== ZNF562, Zinc finger protein 562, Homo sapiens [Q6V9R5] ==

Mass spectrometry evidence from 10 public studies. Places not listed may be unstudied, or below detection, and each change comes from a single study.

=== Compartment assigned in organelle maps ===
- nucleus [NCI-H1568 cells, NCI-H1975 cells, NCI-H2009 cells, NCI-H727 cells]

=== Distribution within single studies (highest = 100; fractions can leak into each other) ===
- HCC1937 cells 100, MDA-MB-453 cells 83, MDA-MB-231 cells 63, SUM185PE cells 62, down to MDA-MB-468 cells 35
- HPB-ALL cells 100, RPMI-8402 cells 100, MOLT-13 cells 81, Kasumi-9 cells 72, down to CCRF-HSB-2 cells 27

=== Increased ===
- MLN4924 (2 µM, 6 h) vs DMSO — human HEK293T cells — quantified only in MLN4924 6 h (n=3)
- large cell neuroendocrine carcinoma vs adenocarcinoma — early-stage non-small cell lung cancer tumours — 1.4x (n=10)

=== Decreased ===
- day 3 of neuronal differentiation vs undifferentiated iPSCs — human KOLF2.1J iPSCs differentiated into neurons in culture — 3.5x (n=5)
- WEHI-092 (6 h) vs DMSO — human MDA-MB-231 breast cancer cells — quantified only in control 6 h (n=5)

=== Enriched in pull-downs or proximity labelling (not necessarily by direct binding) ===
- guanidine-extracted ECM-enriched fraction vs tissue lysis buffer soluble fraction — engineered vascular tissues (fibrin-based 3D hydrogels) from primary human aortic smooth muscle cells, deglycosylated — quantified only in GuHCl ECM (n=7)
- TurboID-TRIM52 pull-down vs TurboID-EGFP pull-down, both untreated — streptavidin pull-downs of biotinylated proteins from human RKO cells expressing TurboID-TRIM52 vs streptavidin pull-downs of biotinylated proteins from human RKO cells expressing TurboID-EGFP — quantified only in TRIM52 untreated (n=3)

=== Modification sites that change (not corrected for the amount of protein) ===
- K370 acetylation (Q6V9R5): HDAC3 knockout with catalytically inactive HDAC3 vs wild type — human HAP1 cells — 1.6x higher (n=3)